Histone-lysine N-methyltransferase (KMT2A) in Gallus gallus [A0A8V0ZWT3]

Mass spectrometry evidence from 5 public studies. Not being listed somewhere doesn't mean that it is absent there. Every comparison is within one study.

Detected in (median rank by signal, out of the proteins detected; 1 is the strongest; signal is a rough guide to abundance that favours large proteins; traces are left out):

  DT40 cells — rank 1600 of 6100 (1 study)
  bursa of Fabricius (Gallus gallus with Reticuloendotheliosis virus) — rank 1900 of 5600 (1 study)

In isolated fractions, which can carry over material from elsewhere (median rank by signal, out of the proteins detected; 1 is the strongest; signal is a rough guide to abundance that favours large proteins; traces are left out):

  cultured cells, chromosome scaffold — rank 20 of 200 (2 studies, 19 to 21)
  DT40 cells, chromatin — rank 520 of 4200 (1 study)